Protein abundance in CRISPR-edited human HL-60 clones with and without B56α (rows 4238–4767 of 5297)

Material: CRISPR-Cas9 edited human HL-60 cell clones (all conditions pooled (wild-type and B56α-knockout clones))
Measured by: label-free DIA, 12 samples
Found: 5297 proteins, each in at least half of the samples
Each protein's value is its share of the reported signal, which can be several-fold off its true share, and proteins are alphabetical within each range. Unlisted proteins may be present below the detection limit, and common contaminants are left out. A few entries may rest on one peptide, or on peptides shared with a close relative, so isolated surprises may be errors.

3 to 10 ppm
Gene	Protein name
ACOX3	Peroxisomal acyl-coenzyme A oxidase 3
ACP3	Prostatic acid phosphatase
ACTB	Actin, cytoplasmic 1
ADAM17	Disintegrin and metalloproteinase domain-containing protein 17
AFTPH	Aftiphilin
AIMP1	Aminoacyl tRNA synthase complex-interacting multifunctional protein 1
AKT1	RAC-alpha serine/threonine-protein kinase
ANKHD1	Ankyrin repeat and KH domain-containing protein 1
APOBEC3B	DNA dC->dU-editing enzyme APOBEC-3B
ARHGAP45	Rho GTPase-activating protein 45
ARHGEF18	Rho guanine nucleotide exchange factor 18
ASXL2	Putative Polycomb group protein ASXL2
ATAD3C	ATPase family AAA domain-containing protein 3C
B4GALT7	Beta-1,4-galactosyltransferase 7
BPNT2	Golgi-resident adenosine 3',5'-bisphosphate 3'-phosphatase
CCDC47	PAT complex subunit CCDC47
CDCA3	Cell division cycle-associated protein 3
CDS2	Phosphatidate cytidylyltransferase 2
CENPV	Centromere protein V
CEP131	Centrosomal protein of 131 kDa
CEP78	Centrosomal protein of 78 kDa
CINP	Cyclin-dependent kinase 2-interacting protein
COX11	Cytochrome c oxidase assembly protein COX11, mitochondrial
CSNK1E	Casein kinase I isoform epsilon
DCHS2	Protocadherin-23
DHRS7B	Dehydrogenase/reductase SDR family member 7B
DNM1	Dynamin-1
EEPD1	Endonuclease/exonuclease/phosphatase family domain-containing protein 1
EIF3K	Eukaryotic translation initiation factor 3 subunit K
EIF4A2	Eukaryotic initiation factor 4A-II
EMC9	ER membrane protein complex subunit 9
ERGIC1	Endoplasmic reticulum-Golgi intermediate compartment protein 1
ERLEC1	Endoplasmic reticulum lectin 1
FAM241A	Uncharacterized protein FAM241A
FAM32A	Protein FAM32A
FBRS	Probable fibrosin-1
FBXO28	F-box only protein 28
FHIT	Bis(5'-adenosyl)-triphosphatase
G6PC3	Glucose-6-phosphatase 3
GABPB1	GA-binding protein subunit beta-1
GAN	Gigaxonin
GFI1B/GFI1	Zinc finger protein Gfi-1b
GLIPR2	Golgi-associated plant pathogenesis-related protein 1
GOLGA7	Golgin subfamily A member 7
GPBP1	Vasculin
GPN2	GPN-loop GTPase 2
HECA	Headcase protein homolog
HMGN3	High mobility group nucleosome-binding domain-containing protein 3
IMPDH1	Inosine-5'-monophosphate dehydrogenase 1
IRAK3	Interleukin-1 receptor-associated kinase 3
KIF2A	Kinesin-like protein KIF2A
KRT7	Keratin, type II cytoskeletal 7
KXD1	KxDL motif-containing protein 1
LAT2	Linker for activation of T-cells family member 2
LCLAT1	Lysocardiolipin acyltransferase 1
LENG8	Leukocyte receptor cluster member 8
LRBA	Lipopolysaccharide-responsive and beige-like anchor protein
MAN2B1	Lysosomal alpha-mannosidase
MAP2K3	Dual specificity mitogen-activated protein kinase kinase 3
MBTD1	MBT domain-containing protein 1
MIER1	Mesoderm induction early response protein 1
MOB1B	MOB kinase activator 1B
MRPL52	Large ribosomal subunit protein mL52
NCKAP5L	Nck-associated protein 5-like
NDE1	Nuclear distribution protein nudE homolog 1
NEMF	Ribosome quality control complex subunit NEMF
NFATC2IP	NFATC2-interacting protein
NOMO1	BOS complex subunit NOMO1
NOP2	28S rRNA (cytosine(4447)-C(5))-methyltransferase
NSMCE4A	Non-structural maintenance of chromosomes element 4 homolog A
NUMA1	Nuclear mitotic apparatus protein 1
OTUD4	OTU domain-containing protein 4
OTUD5	OTU domain-containing protein 5
P4HA1	Prolyl 4-hydroxylase subunit alpha-1
PAXIP1	PAX-interacting protein 1
PDPR	Pyruvate dehydrogenase phosphatase regulatory subunit, mitochondrial
PLIN2	Perilipin-2
POLB	DNA polymerase beta
POLE2	DNA polymerase epsilon subunit 2
POLR2J	DNA-directed RNA polymerase II subunit RPB11-a
POU2F1	POU domain, class 2, transcription factor 1
PPP1R21	Protein phosphatase 1 regulatory subunit 21
PPP2R5D	Serine/threonine-protein phosphatase 2A 56 kDa regulatory subunit delta isoform
PRKCB	Protein kinase C beta type
PRMT7	Protein arginine N-methyltransferase 7
PRNP	Major prion protein
PTDSS1	Phosphatidylserine synthase 1
PTPN11	Tyrosine-protein phosphatase non-receptor type 11
PTPN13	Tyrosine-protein phosphatase non-receptor type 13
PTPN18	Tyrosine-protein phosphatase non-receptor type 18
RAB1A	Ras-related protein Rab-1A
RAD1	Cell cycle checkpoint protein RAD1
RALGAPB	Ral GTPase-activating protein subunit beta
RBM38	RNA-binding protein 38
RCC1L	RCC1-like G exchanging factor-like protein
RHBDD2	Rhomboid domain-containing protein 2
RICTOR	Rapamycin-insensitive companion of mTOR
RNF114	E3 ubiquitin-protein ligase RNF114
ROGDI	Protein rogdi homolog
RTN3	Reticulon-3
SAPCD2	Suppressor APC domain-containing protein 2
SCOC	Short coiled-coil protein
SERPINE2	Glia-derived nexin
SLC12A2	Solute carrier family 12 member 2
SLC25A52/SLC25A51	Mitochondrial nicotinamide adenine dinucleotide transporter SLC25A52
SPRYD7	SPRY domain-containing protein 7
SQLE	Squalene monooxygenase
ST13	Hsc70-interacting protein
STAT2	Signal transducer and activator of transcription 2
SUPT20H	Transcription factor SPT20 homolog
SURF1	Surfeit locus protein 1
SYNRG	Synergin gamma
TBCE	Tubulin-specific chaperone E
TCN1	Transcobalamin-1
TCP11L1	T-complex protein 11-like protein 1
TMEM245	Transmembrane protein 245
TMEM50B	Transmembrane protein 50B
TMEM70	Transmembrane protein 70, mitochondrial
TOR2A	Torsin-2A
TRAF6	TNF receptor-associated factor 6
TRAFD1	TRAF-type zinc finger domain-containing protein 1
TREX1	Three-prime repair exonuclease 1
TUT1	Speckle targeted PIP5K1A-regulated poly(A) polymerase
UBE2D3	Ubiquitin-conjugating enzyme E2 D3
UBE2H	Ubiquitin-conjugating enzyme E2 H
URGCP	Up-regulator of cell proliferation
VPS16	Vacuolar protein sorting-associated protein 16 homolog
VPS26C	Vacuolar protein sorting-associated protein 26C
VTI1B	Vesicle transport through interaction with t-SNAREs homolog 1B
ZCCHC10	Zinc finger CCHC domain-containing protein 10
ZDHHC12	Palmitoyltransferase ZDHHC12
ZFAND2B	AN1-type zinc finger protein 2B
ZKSCAN1	Zinc finger protein with KRAB and SCAN domains 1
ZNF318	Zinc finger protein 318
ZNF800	Zinc finger protein 800
ZYG11B	Protein zyg-11 homolog B

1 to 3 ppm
Gene name	Protein name
ABCF1	ATP-binding cassette sub-family F member 1
ACAD8	Isobutyryl-CoA dehydrogenase, mitochondrial
ACOT12	Acetyl-coenzyme A thioesterase
ADAR	Double-stranded RNA-specific adenosine deaminase
ADGRG1	Adhesion G-protein coupled receptor G1
AGO2	Protein argonaute-2
AGO3	Protein argonaute-3
AKAP1	A-kinase anchor protein 1, mitochondrial
ALDH4A1	Delta-1-pyrroline-5-carboxylate dehydrogenase, mitochondrial
ALG2	Alpha-1,3/1,6-mannosyltransferase ALG2
ALG6	Dolichyl pyrophosphate Man9GlcNAc2 alpha-1,3-glucosyltransferase
ALKBH4	Alpha-ketoglutarate-dependent dioxygenase alkB homolog 4
ANAPC10	Anaphase-promoting complex subunit 10
ANKRD54	Ankyrin repeat domain-containing protein 54
AP3M2	AP-3 complex subunit mu-2
AP4S1	AP-4 complex subunit sigma-1
AP5Z1	AP-5 complex subunit zeta-1
APAF1	Apoptotic protease-activating factor 1
APBB1IP	Amyloid beta A4 precursor protein-binding family B member 1-interacting protein
APOBEC3F	DNA dC->dU-editing enzyme APOBEC-3F
ARB2A	Cotranscriptional regulator ARB2A
ARF1	ADP-ribosylation factor 1
ARRB1	Beta-arrestin-1
ARRB2	Beta-arrestin-2
ASB3	Ankyrin repeat and SOCS box protein 3
ATF6	Cyclic AMP-dependent transcription factor ATF-6 alpha
ATG3	Ubiquitin-like-conjugating enzyme ATG3
ATP5F1C	ATP synthase F(1) complex subunit gamma, mitochondrial
ATP5F1EP2	ATP synthase subunit epsilon-like protein, mitochondrial
ATPAF1	ATP synthase mitochondrial F1 complex assembly factor 1
ATXN7L3	Ataxin-7-like protein 3
AUH	Methylglutaconyl-CoA hydratase, mitochondrial
AUP1	Lipid droplet-regulating VLDL assembly factor AUP1
AVL9	Late secretory pathway protein AVL9 homolog
B3GLCT	Beta-1,3-glucosyltransferase
BBS7	BBSome complex member BBS7
BCKDHA	2-oxoisovalerate dehydrogenase subunit alpha, mitochondrial
BET1L	BET1-like protein
BEX4	Protein BEX4
BICD1	Protein bicaudal D homolog 1
BORCS6	BLOC-1-related complex subunit 6
BRD2	Bromodomain-containing protein 2
BRD9	Bromodomain-containing protein 9
BST2	Bone marrow stromal antigen 2
BUB1B	Mitotic checkpoint serine/threonine-protein kinase BUB1 beta
BZW1	eIF5-mimic protein 2
C15orf39	Uncharacterized protein C15orf39
C1GALT1	Glycoprotein-N-acetylgalactosamine 3-beta-galactosyltransferase 1
C22orf39	Synaptic plasticity regulator PANTS
C2orf69	Mitochondrial protein C2orf69
C6orf47	Uncharacterized protein C6orf47
CACUL1	CDK2-associated and cullin domain-containing protein 1
CAMK2G	Calcium/calmodulin-dependent protein kinase type II subunit gamma
CAMLG	Guided entry of tail-anchored proteins factor CAMLG
CAST	Calpastatin
CBLB	E3 ubiquitin-protein ligase CBL-B
CCDC25	Coiled-coil domain-containing protein 25
CCDC50	Coiled-coil domain-containing protein 50
CD82	CD82 antigen
CD99L2	CD99 antigen-like protein 2
CDC42SE1	CDC42 small effector protein 1
CDC7	Cell division cycle 7-related protein kinase
CDK17	Cyclin-dependent kinase 17
CDK2AP1	Cyclin-dependent kinase 2-associated protein 1
CDRT15	CMT1A duplicated region transcript 15 protein
CENPO	Centromere protein O
CENPU	Centromere protein U
CEP170	Centrosomal protein of 170 kDa
CEP43	Centrosomal protein 43
CHD6	Chromodomain-helicase-DNA-binding protein 6
CHD7	Chromodomain-helicase-DNA-binding protein 7
CHKB	Choline/ethanolamine kinase
CHMP7	Charged multivesicular body protein 7
CHPF2	Chondroitin sulfate glucuronyltransferase
CHST11	Carbohydrate sulfotransferase 11
CIP2A	Protein CIP2A
CIT	Citron Rho-interacting kinase
CITED2	Cbp/p300-interacting transactivator 2
CIZ1	Cip1-interacting zinc finger protein
CLN3	Battenin
CLSPN	Claspin
CLTCL1	Clathrin heavy chain 2
CNOT8	CCR4-NOT transcription complex subunit 8
CNTRL	Centriolin
COA6	Cytochrome c oxidase assembly factor 6 homolog
COG6	Conserved oligomeric Golgi complex subunit 6
COX15	Heme A synthase COX15
CPT1A	Carnitine O-palmitoyltransferase 1, liver isoform
CRACR2A	EF-hand calcium-binding domain-containing protein 4B
CRCP	DNA-directed RNA polymerase III subunit RPC9
CRTC1	CREB-regulated transcription coactivator 1
CRYBG3	Very large A-kinase anchor protein
CSNK1G1	Casein kinase I isoform gamma-1
CUX1	Homeobox protein cut-like 1
D2HGDH	D-2-hydroxyglutarate dehydrogenase, mitochondrial
DCP1B	mRNA-decapping enzyme 1B
DCTN1	Dynactin subunit 1
DDRGK1	DDRGK domain-containing protein 1
DENND1B/DENND1C	DENN domain-containing protein 1B
DGUOK	Deoxyguanosine kinase, mitochondrial
DNAAF2	Protein kintoun
DNAJB14	DnaJ homolog subfamily B member 14
DNAJC5	DnaJ homolog subfamily C member 5
DTL	Denticleless protein homolog
DVL2/DVL3	Segment polarity protein dishevelled homolog DVL-2
DYNC1I2	Cytoplasmic dynein 1 intermediate chain 2
E2F3	Transcription factor E2F3
E2F4	Transcription factor E2F4
ECT2	Protein ECT2
EDRF1	Erythroid differentiation-related factor 1
EEF1AKMT4	EEF1A lysine methyltransferase 4
EFCAB7	EF-hand calcium-binding domain-containing protein 7
EFNB2	Ephrin-B2
EGLN1	Egl nine homolog 1
EIF1B	Eukaryotic translation initiation factor 1b
ENG	Endoglin
ESRRA	Steroid hormone receptor ERR1
EXOG	Nuclease EXOG, mitochondrial
FAAP100	Fanconi anemia core complex-associated protein 100
FAM120B	Constitutive coactivator of peroxisome proliferator-activated receptor gamma
FAM204A	Protein FAM204A
FAM76A	Protein FAM76A
FBLL1	RNA 2'-O-methyltransferase FBLL1
FBXO6	F-box only protein 6
FDX2	Ferredoxin-2, mitochondrial
FIGNL1	Fidgetin-like protein 1
FIRRM	FIGNL1-interacting regulator of recombination and mitosis
FNTB	Protein farnesyltransferase subunit beta
FOXJ3	Forkhead box protein J3
GAB4	GRB2-associated-binding protein 4
GGA1	ADP-ribosylation factor-binding protein GGA1
GHDC	GH3 domain-containing protein
GINS4	DNA replication complex GINS protein SLD5
GLT8D1	Glycosyltransferase 8 domain-containing protein 1
GNS	N-acetylglucosamine-6-sulfatase
GPBP1L1	Vasculin-like protein 1
GPR108	Protein GPR108
GPR180	Integral membrane protein GPR180
GPR183	G-protein coupled receptor 183
GRAMD2B	GRAM domain-containing protein 2B
GRK6	G protein-coupled receptor kinase 6
GTF2H1	General transcription factor IIH subunit 1
GTF2H5	General transcription factor IIH subunit 5
GXYLT1	Glucoside xylosyltransferase 1
H2AX	Histone H2AX
H3C15	Histone H3.2
HACL1	2-hydroxyacyl-CoA lyase 1
HAUS6	HAUS augmin-like complex subunit 6
HAUS8	HAUS augmin-like complex subunit 8
HCFC2	Host cell factor 2
HDDC3	Guanosine-3',5'-bis(diphosphate) 3'-pyrophosphohydrolase MESH1
HGF	Hepatocyte growth factor
HGS	Hepatocyte growth factor-regulated tyrosine kinase substrate
HIRIP3	HIRA-interacting protein 3
HLA-B	HLA class I histocompatibility antigen, B alpha chain
HLTF	Helicase-like transcription factor
HNRNPC	Heterogeneous nuclear ribonucleoproteins C1/C2
ICOSLG	ICOS ligand
IFT81	Intraflagellar transport protein 81 homolog
INIP	SOSS complex subunit C
INPP5K	Inositol polyphosphate 5-phosphatase K
INTS9	Integrator complex subunit 9
ITFG2	KICSTOR complex protein ITFG2
JADE3	Protein Jade-3
JMJD1C	Probable JmjC domain-containing histone demethylation protein 2C
JTB	Protein JTB
KANSL2	KAT8 regulatory NSL complex subunit 2
KAT7	Histone acetyltransferase KAT7
KDM5A	Lysine-specific demethylase 5A
KIAA1586	E3 SUMO-protein ligase KIAA1586
KIF20A	Kinesin-like protein KIF20A
KIN	DNA/RNA-binding protein KIN17
KLC2	Kinesin light chain 2
KLHL42	Kelch-like protein 42
KNSTRN	Small kinetochore-associated protein
KRTCAP2	Dolichyl-diphosphooligosaccharide--protein glycosyltransferase subunit KCP2
LATS1/LATS2	Serine/threonine-protein kinase LATS1
LDHAL6A	L-lactate dehydrogenase A-like 6A
LIN37	Protein lin-37 homolog
LMBRD1	Lysosomal cobalamin transport escort protein LMBD1
LMF2	Lipase maturation factor 2
LRR1	Leucine-rich repeat protein 1
LRRC14	Leucine-rich repeat-containing protein 14
LRRC8D	Volume-regulated anion channel subunit LRRC8D
MAFG	Transcription factor MafG
MALT1	Mucosa-associated lymphoid tissue lymphoma translocation protein 1
MAP1LC3B2/MAP1LC3B	Microtubule-associated protein 1 light chain 3 beta 2
MAP4K2	Mitogen-activated protein kinase kinase kinase kinase 2
MAPK9	Mitogen-activated protein kinase 9
MCFD2	Multiple coagulation factor deficiency protein 2
MCRS1	Microspherule protein 1
MCUR1	Mitochondrial calcium uniporter regulator 1
MED20	Mediator of RNA polymerase II transcription subunit 20
MED6	Mediator of RNA polymerase II transcription subunit 6
MEMO1	Protein MEMO1
METAP2	Methionine aminopeptidase 2
METTL21A	Protein N-lysine methyltransferase METTL21A
MFF	Mitochondrial fission factor
MGA	MAX gene-associated protein
MIB1	E3 ubiquitin-protein ligase MIB1
MICU1	Calcium uptake protein 1, mitochondrial
MIDEAS	Mitotic deacetylase-associated SANT domain protein
MLLT6	Protein AF-17
MRPL43	Large ribosomal subunit protein mL43
MRPS25	Small ribosomal subunit protein mS25
MSMO1	Methylsterol monooxygenase 1
MSTO1	Protein misato homolog 1
MT-ND2	NADH-ubiquinone oxidoreductase chain 2
MT1X	Metallothionein-1X
MTFR1L	Mitochondrial fission regulator 1-like
MYB	Transcriptional activator Myb
NAA25	N-alpha-acetyltransferase 25, NatB auxiliary subunit
NAB1	NGFI-A-binding protein 1
NAB2	NGFI-A-binding protein 2
NAGK	N-acetyl-D-glucosamine kinase
NAV3	Neuron navigator 3
NCBP2AS2	Protein NCBP2AS2
NCOR1	Nuclear receptor corepressor 1
NDUFAF7	Protein arginine methyltransferase NDUFAF7, mitochondrial
NDUFAF8	NADH dehydrogenase [ubiquinone] 1 alpha subcomplex assembly factor 8
NEURL4	Neuralized-like protein 4
NFATC2	Nuclear factor of activated T-cells, cytoplasmic 2
NHEJ1	Non-homologous end-joining factor 1
NKIRAS2	NF-kappa-B inhibitor-interacting Ras-like protein 2
NLRX1	NLR family member X1
NOL12	Nucleolar protein 12
NR3C1	Glucocorticoid receptor
NRDC	Nardilysin
NRDE2	Nuclear exosome regulator NRDE2
NSMCE3	Non-structural maintenance of chromosomes element 3 homolog
NUBPL	Iron-sulfur cluster transfer protein NUBPL
NUDT6	Nucleoside diphosphate-linked moiety X motif 6
OIP5	Protein Mis18-beta
OMA1	Metalloendopeptidase OMA1, mitochondrial
OSBPL9	Oxysterol-binding protein-related protein 9
PABPC4	Polyadenylate-binding protein 4
PCMT1	Protein-L-isoaspartate(D-aspartate) O-methyltransferase
PDE4DIP	Myomegalin
PDK1	[Pyruvate dehydrogenase (acetyl-transferring)] kinase isozyme 1, mitochondrial
PDSS2	All trans-polyprenyl-diphosphate synthase PDSS2
PGM3	Phosphoacetylglucosamine mutase
PHF14	PHD finger protein 14
PI4KB	Phosphatidylinositol 4-kinase beta
PIAS4	E3 SUMO-protein ligase PIAS4
PIK3CB	Phosphatidylinositol 4,5-bisphosphate 3-kinase catalytic subunit beta isoform
PIP5K1A	Phosphatidylinositol 4-phosphate 5-kinase type-1 alpha
PKMYT1	Membrane-associated tyrosine- and threonine-specific cdc2-inhibitory kinase
PKN2	Serine/threonine-protein kinase N2
PLA2G15	Lysosomal phospholipase A and acyltransferase
PLXNB2	Plexin-B2
POLG	DNA polymerase subunit gamma-1
POMK	Protein O-mannose kinase
PPIG	Peptidyl-prolyl cis-trans isomerase G
PPP2R5C	Serine/threonine-protein phosphatase 2A 56 kDa regulatory subunit gamma isoform
PRKAR1B	cAMP-dependent protein kinase type I-beta regulatory subunit
PROSER1	Proline and serine-rich protein 1
PRUNE1	Exopolyphosphatase PRUNE1
PSMB5	Proteasome subunit beta type-5
PSTPIP2	Proline-serine-threonine phosphatase-interacting protein 2
PTDSS2	Phosphatidylserine synthase 2
PUS7L	Pseudouridylate synthase PUS7L
PYCARD	Apoptosis-associated speck-like protein containing a CARD
QPCTL	Glutaminyl-peptide cyclotransferase-like protein
R3HCC1L	Coiled-coil domain-containing protein R3HCC1L
RAB20	Ras-related protein Rab-20
RAB43	Ras-related protein Rab-43
RAB7B	Ras-related protein Rab-7b
RABGAP1L	Rab GTPase-activating protein 1-like
RABGEF1	Rab5 GDP/GTP exchange factor
RAD9A	Cell cycle checkpoint control protein RAD9A
RANBP17	Ran-binding protein 17
RAP2C	Ras-related protein Rap-2c
RBBP6	E3 ubiquitin-protein ligase RBBP6
RBL1	Retinoblastoma-like protein 1
RBM10	RNA-binding protein 10
RBM15B	Putative RNA-binding protein 15B
RBM41	RNA-binding protein 41
RCN1	Reticulocalbin-1
RETSAT	All-trans-retinol 13,14-reductase
RFXANK	DNA-binding protein RFXANK
RIN3	Ras and Rab interactor 3
RIOK2	Serine/threonine-protein kinase RIO2
RLF	Zinc finger protein Rlf
RNASEH1	Ribonuclease H1
RNF123	E3 ubiquitin-protein ligase RNF123
RNF185	E3 ubiquitin-protein ligase RNF185
RNF31	E3 ubiquitin-protein ligase RNF31
RPS6KB1	Ribosomal protein S6 kinase beta-1
RXRA/RXRG	Retinoic acid receptor RXR-alpha
SAMD4B	Protein Smaug homolog 2
SARS2	Serine--tRNA ligase, mitochondrial
SCARB2	Lysosome membrane protein 2
SCRIB	Protein scribble homolog
SCYL1	N-terminal kinase-like protein
SCYL3	Protein-associating with the carboxyl-terminal domain of ezrin
SDC3	Syndecan-3
SDHAF4	Succinate dehydrogenase assembly factor 4, mitochondrial
SEC13	Protein SEC13 homolog
SECISBP2	Selenocysteine insertion sequence-binding protein 2
SELENOO	Protein adenylyltransferase SelO, mitochondrial
SEMA4D	Semaphorin-4D
SETMAR	Histone-lysine N-methyltransferase SETMAR
SIK3	Serine/threonine-protein kinase SIK3
SIVA1	Apoptosis regulatory protein Siva
SLC11A2	Natural resistance-associated macrophage protein 2
SLC12A6	Solute carrier family 12 member 6
SLC16A7	Monocarboxylate transporter 2
SLC25A17	Peroxisomal membrane protein PMP34
SLC30A9	Proton-coupled zinc antiporter SLC30A9, mitochondrial
SLC39A3	Zinc transporter ZIP3
SMG1	Serine/threonine-protein kinase SMG1
SMIM13	Small integral membrane protein 13
SMPDL3B	Acid sphingomyelinase-like phosphodiesterase 3b
SPAST	Spastin
SPTLC2	Serine palmitoyltransferase 2
SRP54	Signal recognition particle subunit SRP54
SRXN1	Sulfiredoxin-1
SSBP4	Single-stranded DNA-binding protein 4
ST3GAL4	CMP-N-acetylneuraminate-beta-galactosamide-alpha-2,3-sialyltransferase 4
STRIP2	Striatin-interacting protein 2
STX4	Syntaxin-4
SUMO3	Small ubiquitin-related modifier 3
TADA2B	Transcriptional adapter 2-beta
TADA3	Transcriptional adapter 3
TAF5	Transcription initiation factor TFIID subunit 5
TAF5L	TAF5-like RNA polymerase II p300/CBP-associated factor-associated factor 65 kDa subunit 5L
TAF6	Transcription initiation factor TFIID subunit 6
TAF9B	Transcription initiation factor TFIID subunit 9B
TAOK1	Serine/threonine-protein kinase TAO1
TAP2	Antigen peptide transporter 2
TATDN3	Deoxyribonuclease TATDN3
TBC1D23	TBC1 domain family member 23
TEX2	Testis-expressed protein 2
THAP4	Peroxynitrite isomerase THAP4
THEMIS2	Protein THEMIS2
TMEM201	Transmembrane protein 201
TMEM59	Transmembrane protein 59
TMOD1	Tropomodulin-1
TMT1A	Thiol S-methyltransferase TMT1A
TNFRSF10A	Tumor necrosis factor receptor superfamily member 10A
TNRC18	Trinucleotide repeat-containing gene 18 protein
TP53BP1	TP53-binding protein 1
TRAPPC3	Trafficking protein particle complex subunit 3
TRAPPC6A	Trafficking protein particle complex subunit 6A
TRGC2	T cell receptor gamma constant 2
TRIM9	E3 ubiquitin-protein ligase TRIM9
TROAP	Tastin
TSEN2	tRNA-splicing endonuclease subunit Sen2
TSPAN14	Tetraspanin-14
TSPYL1	Testis-specific Y-encoded-like protein 1
TTN	Titin
TUBGCP5	Gamma-tubulin complex component 5
TUT4	Terminal uridylyltransferase 4
TWF1	Twinfilin-1
TWNK	Twinkle mtDNA helicase
TYW3	tRNA wybutosine-synthesizing protein 3 homolog
UBAP1	Ubiquitin-associated protein 1
UBE2L6	Ubiquitin/ISG15-conjugating enzyme E2 L6
UBE4B	Ubiquitin conjugation factor E4 B
UBP1	Upstream-binding protein 1
UBR2	E3 ubiquitin-protein ligase UBR2
UBXN6	UBX domain-containing protein 6
UCHL5	Ubiquitin carboxyl-terminal hydrolase isozyme L5
UNC45A	Protein unc-45 homolog A
USP15	Ubiquitin carboxyl-terminal hydrolase 15
USP32	Ubiquitin carboxyl-terminal hydrolase 32
USP47	Ubiquitin carboxyl-terminal hydrolase 47
USP8	Ubiquitin carboxyl-terminal hydrolase 8
UTP23	rRNA-processing protein UTP23 homolog
VAMP4	Vesicle-associated membrane protein 4
VARS2	Valine--tRNA ligase, mitochondrial
VPS36	Vacuolar protein-sorting-associated protein 36
VPS37A	Vacuolar protein sorting-associated protein 37A
VRK2	Serine/threonine-protein kinase VRK2
WDFY1	WD repeat and FYVE domain-containing protein 1
WDR47	WD repeat-containing protein 47
WDR59	GATOR2 complex protein WDR59
WDR62	WD repeat-containing protein 62
WRAP53	Telomerase Cajal body protein 1
YLPM1	YLP motif-containing protein 1
ZBED1	E3 SUMO-protein ligase ZBED1
ZBTB9	Zinc finger and BTB domain-containing protein 9
ZC3H12D	Probable ribonuclease ZC3H12D
ZNF106	Zinc finger protein 106
ZNF146	Zinc finger protein OZF
ZNF217	Zinc finger protein 217
ZNF414	Zinc finger protein 414
ZNF460	Zinc finger protein 460
ZNF511	Zinc finger protein 511
ZNF579	Zinc finger protein 579
ZNF595	Zinc finger protein 595
ZNF644	Zinc finger protein 644
ZNFX1	NFX1-type zinc finger-containing protein 1
ZNHIT3	Zinc finger HIT domain-containing protein 3